Title: Callithrix jacchus ENAH (ENAH actin regulator)

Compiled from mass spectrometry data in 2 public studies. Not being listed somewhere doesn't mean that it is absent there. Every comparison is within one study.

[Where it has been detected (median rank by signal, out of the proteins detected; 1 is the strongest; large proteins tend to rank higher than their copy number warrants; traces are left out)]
- testicular peritubular cells; #600 of 2200 (1 study)
- testis; #1500 of 2500 (1 study)

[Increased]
- immortalized marmoset testicular peritubular cells (iMKTPC) in culture | bleomycin (25 µg/ml, 24 h, analysed after 10 days) vs DMSO vehicle | 1.6× (n=4)